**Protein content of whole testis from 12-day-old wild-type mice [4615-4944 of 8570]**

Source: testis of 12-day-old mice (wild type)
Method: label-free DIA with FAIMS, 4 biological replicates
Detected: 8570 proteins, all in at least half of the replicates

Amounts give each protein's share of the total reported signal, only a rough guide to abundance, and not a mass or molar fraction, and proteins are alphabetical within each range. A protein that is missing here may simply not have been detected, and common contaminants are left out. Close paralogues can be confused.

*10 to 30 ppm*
Abca1 [P41233]; Abcb8 [Q9CXJ4]; Abhd14b [Q8VCR7]; Actr8 [Q8R2S9]; Adad1 [Q5SUE7]; Agap3 [Q8VHH5]; Agrn [A2ASQ1]; Ahdc1 [Q6PAL7]; Aif1l [Q9EQX4]; Airim [Q499E6]; Ak6 [Q8VCP8]; Alg11 [Q3TZM9]; Alkbh7 [Q9D6Z0]; Appbp2 [Q9DAX9]; Arhgap5 [P97393]; Arhgef11 [Q68FM7]; Arhgef40 [Q3UPH7]; Arid4b [A2CG63]; Arl2bp [Q9D385]; Armt1 [A6H630]; Atf7ip [Q7TT18]; Atp1b2 [P14231]; Atp2c1 [Q80XR2]; Atp9a [O70228]; Atp9b [P98195]; Atrx [Q61687].
B3glct [Q8BHT6]; Bacc1 [Q9DCT6]; Bcam [Q9R069]; Bclaf3 [A2AG58]; Borcs5 [Q9D920]; Brf2 [Q3UAW9]; C4b [P01029]; Ca7 [Q9ERQ8]; Capn7 [Q9R1S8]; Ccdc127 [Q3TC33]; Ccdc88c [Q6VGS5]; Cdh5 [P55284]; Cdk7 [Q03147]; Cdk8 [Q8R3L8]; Cenpa [O35216]; Cers5 [Q9D6K9]; Cers6 [Q8C172]; Cfap298 [Q8BL95]; Chp2 [Q9D869]; Chrac1 [Q9JKP8]; Cnot7 [Q60809]; Cnp [P16330]; Cnrip1 [Q5M8N0]; Cnst [Q8CBC4]; Commd5 [Q8R395]; Coprs [Q9CQ13].
Coq4 [Q8BGB8]; Ctdsp1 [P58466]; Ctif [Q6PEE2]; Ctu2 [Q3U308]; D2hgdh [Q8CIM3]; Dbil5 [O09035]; Dbr1 [Q923B1]; Dcaf11 [Q91VU6]; Dcaf6 [Q9DC22]; Dda1 [Q9D9Z5]; Ddhd1 [Q80YA3]; Ddx49 [Q4FZF3]; Dffa [O54786]; Dgke [Q9R1C6]; Dhtkd1 [A2ATU0]; Dhx32 [Q8BZS9]; Diaph3 [Q9Z207]; Dip2b [Q3UH60]; Dmxl1 [Q6PNC0]; Dnajc16 [Q80TN4]; Dusp3 [Q9D7X3]; Ece1 [Q4PZA2]; Eef2k [O08796]; Elf2 [Q9JHC9]; Elmo2 [Q8BHL5]; Eloa [Q8CB77].
Ensa [P60840]; Entpd6 [Q3U0P5]; Epb41 [P48193]; Ercc6l [Q8BHK9]; Etnk1 [Q9D4V0]; Exd2 [Q8VEG4]; Exoc6 [Q8R313]; Fam133b [Q9CVI2]; Fam210b [Q9D8B6]; Fam76a [Q922G2]; Fbxo28 [Q8BIG4]; Fbxo9 [Q8BK06]; Fbxw8 [Q8BIA4]; Fkbp11 [Q9D1M7]; Fkbp7 [O54998]; Foxred1 [Q3TQB2]; Fut11 [Q8BHC9]; Fyco1 [Q8VDC1]; Galnt12 [Q8BGT9]; Galt [Q03249]; Glce [Q9EPS3]; Gnao1 [P18872]; Gnb4 [P29387]; Gne [Q91WG8]; Golph3l [Q8R088]; Gstt3 [Q99L20].
Gtf2h1 [Q9DBA9]; Gyg1 [Q9R062]; Haus1 [Q8BHX1]; Haus5 [Q9D786]; Herc1 [E9PZP8]; Herc2 [Q4U2R1]; Hltf [Q6PCN7]; Hook1 [Q8BIL5]; Hook2 [Q7TMK6]; Hycc1 [Q6P9N1]; Ift74 [Q8BKE9]; Igf1r [Q60751]; Ighv5-17 [A0A075B5R1]; Ing4 [Q8C0D7]; Inpp1 [P49442]; Ints14 [Q8R3P6]; Itch [Q8C863]; Itfg1 [Q99KW9]; Itga1 [Q3V3R4]; Itm2c [Q91VK4]; Jam2 [Q9JI59]; Kank3 [Q9Z1P7]; Kidins220 [E9Q9B7]; Kif22 [Q3V300]; Kifap3 [P70188]; Kifbp [Q6ZPU9].
Kifc5b [E9PUA5]; Kit [P05532]; Klhl9 [Q6ZPT1]; Kmt2b [O08550]; Kti12 [Q9D1R2]; Kyat1 [Q8BTY1]; Lactb2 [Q99KR3]; Ldb1 [P70662]; Lrp8 [Q924X6]; Maf1 [Q9D0U6]; Malt1 [Q2TBA3]; Man2a2 [Q8BRK9]; Maob [Q8BW75]; Map2k7 [Q8CE90]; Map3k2 [Q61083]; Map4k5 [Q8BPM2]; Mapk7 [Q9WVS8]; Mapkbp1 [Q6NS57]; Mast2 [Q60592]; Max [P28574]; Mbtd1 [Q6P5G3]; Med21 [Q9CQ39]; Med22 [Q62276]; Med27 [Q9DB40]; Med28 [Q920D3]; Meiosin [A0A5K7RLP0].
Melk [Q61846]; Men1 [O88559]; Mettl3 [Q8C3P7]; Mif4gd [Q3UBZ5]; Mlf2 [Q99KX1]; Mmab [Q9D273]; Mmp14 [P53690]; Mrpl48 [Q8JZS9]; Mrpl55 [Q9CZ83]; Mrtfb [P59759]; Myo5a [Q99104]; Ndor1 [A2AI05]; Nek3 [Q9R0A5]; Nemp1 [Q6ZQE4]; Nexn [Q7TPW1]; Nfat5 [Q9WV30]; Nfkb1 [P25799]; Nlrx1 [Q3TL44]; Nme7 [Q9QXL8]; Nol7 [Q9D7Z3]; Ntan1 [Q64311]; Nudt14 [Q9D142]; Nufip2 [Q5F2E7]; Ormdl3 [Q9CPZ6]; Osbpl5 [Q9ER64]; Pan2 [Q8BGF7].
Papolg [Q6PCL9]; Parvb [Q9ES46]; Pcbd1 [P61458]; Pdzd8 [B9EJ80]; Pex1 [Q5BL07]; Pex13 [Q9D0K1]; Pglyrp2 [Q8VCS0]; Phkb [Q7TSH2]; Pip4k2a [O70172]; Pip4p1 [Q3TWL2]; Pip4p2 [Q9CZX7]; Pla2g15 [Q8VEB4]; Pla2g6 [P97819]; Pnpo [Q91XF0]; Pole [Q9WVF7]; Polr1a [O35134]; Polr3d [Q91WD1]; Pomgnt1 [Q91X88]; Pomgnt2 [Q8BW41]; Pop4 [Q9CR08]; Ppp1r12b [Q8BG95]; Ppp4r3b [Q922R5]; Prpf18 [Q8BM39]; Psmb8 [P28063]; Pus7l [Q8CE46]; Pxdn [Q3UQ28].
Q80WR5 (UPF0688 protein C1orf174 homolog); Q9D7E4 (UPF0449 protein C19orf25 homolog); Qtrt1 [Q9JMA2]; Rab40c [Q8VHQ4]; Rabggtb [P53612]; Rabl3 [Q9D4V7]; Rad51 [Q08297]; Rad54b [Q6PFE3]; Rap2c [Q8BU31]; Rbm38 [Q62176]; Rbpms2 [Q8VC52]; Renbp [P82343]; Rev3l [Q61493]; Rexo5 [D3YW29]; Rftn1 [Q6A0D4]; Ring1 [O35730]; Riox1 [Q9JJF3]; Ripk3 [Q9QZL0]; Rnf138 [Q9CQE0]; Rogdi [Q3TDK6]; Rraga [Q80X95]; Rsf1 [E9PWW9]; Rusf1 [Q91W34]; S100a13 [P97352]; Sat2 [Q6P8J2]; Sbf1 [Q6ZPE2].
Sbf2 [E9PXF8]; Scin [Q60604]; Selenoo [Q9DBC0]; Selenos [Q9BCZ4]; Senp1 [P59110]; Septin5 [Q9Z2Q6]; Sfswap [Q3USH5]; Sh3gl3 [Q62421]; Slain1 [Q68FF7]; Slc12a7 [Q9WVL3]; Slc15a4 [Q91W98]; Slc25a30 [Q9CR58]; Slc35f2 [Q7TML3]; Slc37a2 [Q9WU81]; Slc39a10 [Q6P5F6]; Sltm [Q8CH25]; Slx9 [P58468]; Smad5 [P97454]; Smc5 [Q8CG46]; Smpdl3b [P58242]; Snf8 [Q9CZ28]; Snx21 [Q3UR97]; Snx7 [Q9CY18]; Sorbs3 [Q9R1Z8]; Sowahc [Q8C0J6]; Spata22 [Q5SV06].
Spg11 [Q3UHA3]; Spg21 [Q9CQC8]; Spg7 [Q3ULF4]; Spryd3 [E9Q9B3]; Ssx2ip [Q8VC66]; St3gal6 [Q8VIB3]; Stard5 [Q9EPQ7]; Stard7 [Q8R1R3]; Stk25 [Q9Z2W1]; Stx5 [Q8K1E0]; Stx8 [O88983]; Stxbp5 [Q8K400]; Sugp2 [Q8CH09]; Sumf1 [Q8R0F3]; Synm [Q70IV5]; Sytl4 [Q9R0Q1]; Tacc2 [Q9JJG0]; Taf4b [G5E8Z2]; Tango2 [P54797]; Tap2 [P36371]; Tatdn1 [Q6P8M1]; Tbc1d23 [Q8K0F1]; Tbc1d25 [A1A5B6]; Tbc1d8b [A3KGB4]; Tbp [P29037]; Telo2 [Q9DC40].
Thg1l [Q9CY52]; Timm10b [Q9WV96]; Tktl2 [Q9D4D4]; Tle4 [Q62441]; Tlk1 [Q8C0V0]; Tmem129 [Q8K304]; Tmem256 [Q5F285]; Tmf1 [B9EKI3]; Tmt1a3 [G3X9G9]; Tmub1 [Q9JMG3]; Tpx2 [A2APB8]; Traf2 [P39429]; Traf6 [P70196]; Trappc9 [Q3U0M1]; Trim32 [Q8CH72]; Trim41 [Q5NCC3]; Trip4 [Q9QXN3]; Trmt10a [Q8C1Z8]; Tsen34 [Q8BMZ5]; Tubb4a [Q9D6F9]; Ube2s [Q921J4]; Ubxn6 [Q99PL6]; Uck2 [Q99PM9]; Ugdh [O70475]; Uqcc3 [Q8K2T4]; Usp22 [Q5DU02].
Usp30 [Q3UN04]; Utp14b [Q6EJB6]; Utp25 [Q8BTT6]; Vac14 [Q80WQ2]; Vps39 [Q8R5L3]; Vps41 [Q5KU39]; Vti1a [O89116]; Washc2 [Q6PGL7]; Wdr55 [Q9CX97]; Wdr70 [Q3TWF6]; Wdr89 [Q9D0R9]; Yipf3 [Q3UDR8]; Yme1l1 [O88967]; Ythdc1 [E9Q5K9]; Zfp512b [B7ZCR6]; Zfyve26 [Q5DU37]; Zhx3 [Q8C0Q2]; Znf800 [Q0VEE6].